== Acyl-CoA dehydrogenase/oxidase N-terminal domain-containing protein (PA2330), Pseudomonas aeruginosa ==

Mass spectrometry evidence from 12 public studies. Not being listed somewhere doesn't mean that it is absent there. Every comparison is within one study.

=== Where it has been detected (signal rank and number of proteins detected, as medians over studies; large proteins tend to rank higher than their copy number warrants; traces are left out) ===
- cultured cells | no. 870 of 3100 (8 studies, middle half 720 to 930)
- cultured cells (Pseudomonas aeruginosa with Pseudomonas phage phiKZ) | no. 1200 of 3000 (2 studies, 940 to 1500)
- cultured cells (Pseudomonas aeruginosa with Pseudomonas phage WCHPA-P1) | no. 1300 of 3400 (1 study)

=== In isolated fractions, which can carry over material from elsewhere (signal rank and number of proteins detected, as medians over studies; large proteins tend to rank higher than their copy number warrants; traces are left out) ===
- cultured cells, soluble fraction | no. 550 of 2200 (1 study)

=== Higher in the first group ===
- Pseudomonas aeruginosa clinical isolate LESB58 grown in cation-adjusted Mueller-Hinton broth; hydrogen peroxide (2 h) vs untreated 2 h control: 3x (n=4)

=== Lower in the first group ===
- Pseudomonas aeruginosa clinical isolate LESB58 grown in cation-adjusted Mueller-Hinton broth; aztreonam (4 h) vs untreated 4 h control: 2.8x (n=4)
- Pseudomonas aeruginosa clinical isolate LESB58 grown in cation-adjusted Mueller-Hinton broth; piperacillin (4 h) vs untreated 4 h control: 2.6x (n=4)
- Pseudomonas aeruginosa cultured in LB medium to early stationary phase; oxaborole-resistant mutant 5 vs wild type: 2.5x (n=4)
- Pseudomonas aeruginosa cultured in LB medium to early stationary phase; oxaborole-resistant mutant 7 vs wild type: 2.6x (n=4)
- Pseudomonas aeruginosa cultured in LB medium to early stationary phase; oxaborole-resistant mutant 10 vs wild type: 4x (n=4)
- Pseudomonas aeruginosa cultured in LB medium to early stationary phase; oxaborole-resistant mutant 11 vs wild type: 4.7x (n=4)

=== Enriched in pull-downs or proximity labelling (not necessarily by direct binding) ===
- probe-labelled, biotin-enriched proteins from Pseudomonas aeruginosa PAO1 cells; heme probe IW39 vs DMSO, cells grown in minimal medium: 2.5x (n=4)